**Tb927.10.1400 – hypoxanthine-guanine phosphoribosyltransferase in Trypanosoma brucei**

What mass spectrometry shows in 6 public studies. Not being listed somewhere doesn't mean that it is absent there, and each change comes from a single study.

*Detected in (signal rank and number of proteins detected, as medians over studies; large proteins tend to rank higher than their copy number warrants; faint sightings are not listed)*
- cultured cells; no. 560 of 3700 (4 studies, 300 to 860)
- bloodstream form; no. 750 of 3900 (1 study)

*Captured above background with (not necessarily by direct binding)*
- Y14-TurboID pull-down vs parental control — streptavidin pull-downs from soluble fraction of Trypanosoma brucei procyclic cells — quantified only in Y14 (n=2)